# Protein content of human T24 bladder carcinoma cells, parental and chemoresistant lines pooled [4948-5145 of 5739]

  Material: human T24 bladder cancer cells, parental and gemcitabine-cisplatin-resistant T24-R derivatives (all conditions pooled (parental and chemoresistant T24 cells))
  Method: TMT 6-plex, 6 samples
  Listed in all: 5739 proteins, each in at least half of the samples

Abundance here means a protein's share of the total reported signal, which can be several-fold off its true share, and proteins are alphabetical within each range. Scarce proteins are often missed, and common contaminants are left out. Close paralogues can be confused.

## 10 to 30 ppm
A0A1U9X9B3 (Valine--tRNA ligase); A0A1V0E415 (Antigen peptide transporter 2); A0A384P5K2 (Epididymis secretory sperm binding protein); A8K2A0 (cDNA FLJ76770); A8K2S1 (Phospholipase A2); A8K2Z9 (Receptor-type tyrosine-protein phosphatase); A8K8B7 (Glycerol kinase); A8K9G4 (cDNA FLJ77745, highly similar to Homo sapiens neutral sphingomyelinase (N-SMase) activation associated factor (NSMAF), mRNA); A8K9U0 (cDNA FLJ78260, highly similar to Homo sapiens RNA binding motif protein 4, mRNA); A8KAN5 (cDNA FLJ75097, highly similar to Homo sapiens upstream binding protein 1 (LBP-1a) (UBP1), mRNA); AAGAB (Alpha- and gamma-adaptin-binding protein p34) [Q6PD74].
ABLIM3 (Actin-binding LIM protein 3) [A0A0C4DGA7]; AGAP3 (Arf-GAP with GTPase, ANK repeat and PH domain-containing protein 3) [Q96P47]; AGPAT2 (1-acyl-sn-glycerol-3-phosphate acyltransferase) [Q8WUW2]; AKR1C3 (Aldo-keto reductase family 1 member C3) [A0A0A0MSS8]; AKT2 (RAC-beta serine/threonine-protein kinase) [P31751]; ALG13 (N-acetylglucosaminyldiphosphodolichol N-acetylglucosaminyltransferase) [A0A096LP10]; AMDHD2 (N-acetylglucosamine-6-phosphate deacetylase) [Q9Y303]; ANAPC13 (Anaphase-promoting complex subunit 13) [Q9BS18]; APPBP2 (Amyloid beta protein (Cytoplasmic tail) binding protein 2, isoform CRA_a) [A0A024QZ47]; ARHGAP23 (Rho GTPase-activating protein 23) [Q9P227]; ATG2B (Autophagy-related protein 2 homolog B) [Q96BY7].
AVL9 (Late secretory pathway protein AVL9 homolog) [B8ZZW5]; B0I1S0 (Cytoplasmic dynein 2 heavy chain 1); B2R5W6 (cDNA, FLJ92661, highly similar to Homo sapiens microtubule-associated protein, RP/EB family, member 3 (MAPRE3), mRNA); B2R6Z9 (UDP-N-acetylglucosamine--dolichyl-phosphate N-acetylglucosaminephosphotransferase); B2RAH2 (Sodium/hydrogen exchanger); B3KMR4 (cDNA FLJ12419 fis, clone MAMMA1003047, highly similar to Protein inhibitor of activated STAT protein 4); B3KNH9 (cDNA FLJ14643 fis, clone NT2RP2001597, weakly similar to RYANODINE RECEPTOR, CARDIAC MUSCLE); B3KTA5 (cDNA FLJ37943 fis, clone CTONG2008621, highly similar to Syntaxin-17); B4DHQ5 (Proton-activated chloride channel); B4DID6 (cDNA FLJ52545, highly similar to Dickkopf-related protein 3); B4DKX4 (Programmed cell death protein 4).
B4DLC3 (Claudin); B4DUF8 (cDNA FLJ52165, highly similar to Ubiquitin-conjugating enzyme E2 J1); B4DWW6 (cDNA FLJ53934, highly similar to Homo sapiens RNA pseudouridylate synthase domain containing 2 (RPUSD2), mRNA); B4E2P4 (cDNA FLJ58474, highly similar to Xaa-Pro aminopeptidase 1); B4E3G8 (cDNA FLJ61576, highly similar to Mitochondrial fission regulator 1); B7Z695 (cDNA FLJ52742, highly similar to Periphilin-1); B7ZAK9 (cDNA, FLJ79223, highly similar to Nucleosome assembly protein 1-like 4); B7ZAT4 (Protein O-linked-mannose beta-1,2-N-acetylglucosaminyltransferase); BLOC1S4 (Biogenesis of lysosome-related organelles complex 1 subunit 4) [Q9NUP1]; C13orf1 (SPRY domain-containing protein 7) [A0A024RDT6]; C1orf122 (Uncharacterized protein C1orf122) [Q6ZSJ8].
C2orf18 (Chromosome 2 open reading frame 18, isoform CRA_c) [B4DLH2]; C9orf89 (Chromosome 9 open reading frame 89, isoform CRA_b) [A0A024R248]; CAMKK2 (Calcium/calmodulin-dependent protein kinase kinase 2, beta, isoform CRA_f) [A0A024RBQ0]; CC2D1B (Coiled-coil and C2 domain-containing protein 1B) [H7C1U3]; CCDC134 (Coiled-coil domain-containing protein 134) [Q9H6E4]; CD70 (CD70 antigen) [P32970]; CDCA5 (Sororin) [B5MBX0]; CDIPT (CDP-diacylglycerol--inositol 3-phosphatidyltransferase) [B3KY94]; CDK8 (Cyclin-dependent kinase 8) [P49336]; CENATAC (Centrosomal AT-AC-splicing factor) [E9PJ16]; CENPH (Centromere protein H) [B3KVZ3].
CEP112 (Centrosomal protein of 112 kDa) [Q8N8E3]; CEP170 (Centrosomal protein of 170 kDa) [Q5SW79]; CEP350 (Centrosome-associated protein 350) [Q5VT06]; CEP85 (Centrosomal protein of 85 kDa) [Q6P2H3]; CHMP4A (Charged multivesicular body protein 4a) [Q9BY43]; CKAP2L (Cytoskeleton-associated protein 2-like) [Q8IYA6]; CLDND1 (Claudin domain-containing protein 1) [H0Y8T9]; COL5A2 (Collagen, type V, alpha 2, isoform CRA_b) [D3DPH5]; COX1 (Cytochrome c oxidase subunit 1) [A0A059QN30]; CUX1 (Protein CASP) [Q13948]; D7RF68 (AGTRAP-BRAF fusion protein).
DCTN2 (Dynactin 2 (P50), isoform CRA_c) [A0A384MDU9]; DDB2 (DNA damage-binding protein 2) [Q92466]; DDT (D-dopachrome decarboxylase) [P30046]; DKFZp686M0430 (Uncharacterized protein DKFZp686M0430) [Q5CZB5]; DNTTIP1 (Deoxynucleotidyltransferase terminal-interacting protein 1) [Q9H147]; DPYD (Dihydropyrimidine dehydrogenase [NADP(+)]) [Q12882]; DVL3 (Segment polarity protein dishevelled homolog DVL-3) [Q92997]; EPB41 (Protein 4.1) [Q29RX4]; EPB41L1 (Band 4.1-like protein 1) [A0A0C4DH22]; EYA3 (Eyes absent homolog) [B1APR7]; F5H5T6 (Succinate dehydrogenase assembly factor 2, mitochondrial).
FABP4 (Fatty acid-binding protein, adipocyte) [E7DVW4]; FAM126A (Family with sequence similarity 126 member A isoform 3) [A0A0S2Z6M9]; FAM177A1 (Protein FAM177A1) [G3V3Z5]; FBXL19 (F-box/LRR-repeat protein 19) [H7C112]; FER (Tyrosine-protein kinase Fer) [P16591]; FKBP11 (Peptidylprolyl isomerase) [F8VU90]; FLJ00080 (FLJ00080 protein) [Q6ZWP8]; FSD1 (Fibronectin type III and SPRY domain-containing protein 1) [M0R366]; GALNS (N-acetylgalactosamine-6-sulfatase) [P34059]; GNL3 (Guanine nucleotide-binding protein-like 3) [Q9BVP2]; GPATCH2 (G patch domain-containing protein 2) [Q9NW75].
GPN1 (GPN-loop GTPase 1) [Q9HCN4]; GSTCD (Glutathione S-transferase C-terminal domain-containing protein) [Q8NEC7]; GTPBP3 (5-taurinomethyluridine-[tRNA] synthase subunit GTPB3, mitochondrial) [Q969Y2]; GTSE1 (G2 and S phase-expressed protein 1) [Q9NYZ3]; GXYLT1 (Glucoside xylosyltransferase 1) [Q4G148]; HAUS4 (HAUS augmin-like complex subunit 4) [Q9H6D7]; hCG_1776081 (HCG1776081, isoform CRA_a) [A0A024R8N4]; HEL-S-2 (Epididymis secretory protein Li 2) [A0A0K0K1J1]; HVPS41 (Vacuolar protein sorting-associated protein 41 homolog) [Q9H348]; INO80E (INO80 complex subunit E) [Q8NBZ0]; KCTD5 (BTB/POZ domain-containing protein KCTD5) [Q9NXV2].
KDM5A (Lysine-specific demethylase 5A) [P29375]; KIAA0427 (KIAA0427, isoform CRA_a) [A0A024R259]; KIAA1609 (KIAA1609 protein, isoform CRA_a) [D3DUL8]; KIF7 (Kinesin-like protein KIF7) [Q2M1P5]; KYNU (Kynureninase) [A8K4D5]; LAMTOR4 (Ragulator complex protein LAMTOR4) [C9JXA7]; LENG1 (Leukocyte receptor cluster member 1) [Q96BZ8]; LMBRD1 (Lysosomal cobalamin transport escort protein LMBD1) [Q9NUN5]; LOC221143 (EEF1A lysine methyltransferase 1) [A0A024RDN3]; MAGED1 (Melanoma antigen family D, 1, isoform CRA_a) [A0A024R254]; MAPK9 (Stress-activated protein kinase JNK) [B5BUJ7].
MARVELD1 (MARVEL domain-containing protein 1) [Q9BSK0]; MBLAC2 (Acyl-coenzyme A thioesterase MBLAC2) [Q68D91]; MCRS1 (Microspherule protein 1, isoform CRA_d) [A0A024R134]; MIEN1 (Migration and invasion enhancer 1) [Q9BRT3]; MINK1 (Misshapen-like kinase 1) [Q8N4C8]; MRPL55 (Large ribosomal subunit protein mL55) [Q7Z7F7]; MSL1 (Male-specific lethal 1 homolog) [J3QQY0]; MTBP (Mdm2-binding protein) [Q96DY7]; NAA80 (N-alpha-acetyltransferase 80) [Q93015]; NDFIP1 (NEDD4 family-interacting protein 1) [Q9BT67]; NDFIP2 (NEDD4 family-interacting protein 2) [A0A0C4DGW0].
NEDD8 (Ubiquitin-like protein NEDD8) [Q15843]; NFKBIE (Nuclear factor of kappa light polypeptide gene enhancer in B-cells inhibitor, epsilon, isoform CRA_a) [A0A024RD24]; OBFC2B (Oligonucleotide/oligosaccharide-binding fold containing 2B, isoform CRA_b) [A0A024RB89]; OBI1 (ORC ubiquitin ligase 1) [Q5W0B1]; OBSL1 (Obscurin-like protein 1) [A6NN50]; OSBPL10 (Oxysterol-binding protein-related protein 10) [Q9BXB5]; OSGEPL1 (tRNA N6-adenosine threonylcarbamoyltransferase, mitochondrial) [Q9H4B0]; PAXIP1 (PAX-interacting protein 1) [Q6ZW49]; PCIF1 (mRNA (2'-O-methyladenosine-N(6)-)-methyltransferase) [Q9H4Z3]; PDCD2L (Programmed cell death protein 2-like) [Q9BRP1]; PDF (Peptide deformylase, mitochondrial) [Q9HBH1].
PHKA1 (Phosphorylase b kinase regulatory subunit) [A6NMN0]; POTEF (POTE ankyrin domain family member F) [A5A3E0]; PSMG4 (Proteasome assembly chaperone 4) [Q5JS54]; PTK2B (Protein-tyrosine kinase 2-beta) [Q14289]; PTRH1 (Probable peptidyl-tRNA hydrolase) [A0A096LP22]; PUS3 (tRNA pseudouridine(38/39) synthase) [Q9BZE2]; Q53F47 (Protein Dr1); Q6YPB0 (Endoplasmic reticulum DnaJ/PDI fusion protein 3); Q8N9N0 (cDNA FLJ36862 fis, clone ASTRO2015529); Q9UQM3 (Tubulin alpha chain); RAMAC (RNA guanine-N7 methyltransferase activating subunit) [Q9BTL3].
RBM45 (RNA-binding protein 45) [Q8IUH3]; RC3H1 (Roquin-1) [Q5TC82]; RCHY1 (RING finger and CHY zinc finger domain-containing protein 1) [Q96PM5]; RCOR3 (REST corepressor 3) [Q9P2K3]; RMI1 (RecQ-mediated genome instability protein 1) [Q9H9A7]; RNASEH1 (Ribonuclease H1) [O60930]; RPAP1 (RNA polymerase II-associated protein 1) [Q9BWH6]; RPP25L (Ribonuclease P protein subunit p25-like protein) [Q8N5L8]; RSRC1 (Serine/Arginine-related protein 53) [C9JVB3]; SAMD8 (Sphingomyelin synthase-related protein 1) [A0A5F9ZGS6]; SCML2 (Sex comb on midleg-like protein 2) [Q9UQR0].
SEMA3C (Semaphorin-3C) [Q99985]; SENP1 (Sentrin-specific protease 1) [Q9P0U3]; SERF2 (Small EDRK-rich factor 2) [P84101]; SGPP1 (Sphingosine-1-phosphate phosphatase 1) [Q9BX95]; SLC12A2 (SLC12A2 protein) [B7ZM24]; SLC15A4 (Solute carrier family 15 member 4) [Q8N697]; SLC25A4 (ADP/ATP translocase) [A0A0S2Z3H3]; SLC39A14 (Metal cation symporter ZIP14) [Q15043]; SLC44A2 (Choline transporter-like protein) [A0A088QF11]; SNRPB2 (U2 small nuclear ribonucleoprotein B'') [P08579]; SNRPF (Small nuclear ribonucleoprotein F) [P62306].
SPATS2L (SPATS2-like protein) [F8W6C2]; SPPL2A (Signal peptide peptidase-like 2A) [Q8TCT8]; STK38L (Serine/threonine-protein kinase 38-like) [Q9Y2H1]; STK39 (Non-specific serine/threonine protein kinase) [X5D2U3]; TADA3L (Transcriptional adapter 3) [A0A024R2D7]; TAF2 (Transcription initiation factor TFIID subunit 2) [A0A8I5KV60]; TBC1D10A (TBC1 domain family member 10A) [B5MD46]; TBC1D22A (TBC1 domain family member 22A) [A0A0A0MRY0]; TDP2 (Tyrosyl-DNA phosphodiesterase 2) [O95551]; TEAD1 (Transcriptional enhancer factor TEF-1) [P28347]; THAP11 (THAP domain containing 11) [B5APZ3].
THBS1 (Thrombospondin-1) [P07996]; TIMM10B (Mitochondrial import inner membrane translocase subunit Tim10 B) [Q9Y5J6]; TK2 (TK2 protein) [A4IF54]; TMEM2 (Hyaluronoglucosaminidase) [A0A024R229]; TMEM41A (Transmembrane protein 41A) [Q96HV5]; TMEM43 (Transmembrane protein 43) [Q9BTV4]; TMEM68 (Transmembrane protein 68) [E5RJI9]; TMEM77 (Transmembrane protein 77, isoform CRA_a) [A0A024R0B7]; TRAPPC13 (Trafficking protein particle complex subunit 13) [A5PLN9]; TRAPPC4 (Trafficking protein particle complex subunit 4) [Q9Y296]; TRIT1 (tRNA dimethylallyltransferase) [S4R2Z0].
TRPT1 (2'-phosphotransferase) [A0A024R5C2]; TSC1 (Hamartin) [A0A2R8Y6S1]; TWSG1 (Twisted gastrulation protein homolog 1) [Q9GZX9]; UBTD1 (Ubiquitin domain-containing protein 1) [Q9HAC8]; VEZT (Vezatin) [Q9HBM0]; VPS13D (Intermembrane lipid transfer protein VPS13D) [Q5THJ4]; WDR54 (WD repeat-containing protein 54) [Q9H977]; ZFX (Zinc finger X-chromosomal protein) [P17010]; ZFYVE1 (Zinc finger FYVE domain-containing protein 1) [G3V5N8]; ZNF346 (Zinc finger protein 346) [Q9UL40]; ZNF655 (Zinc finger protein 655) [Q8N720].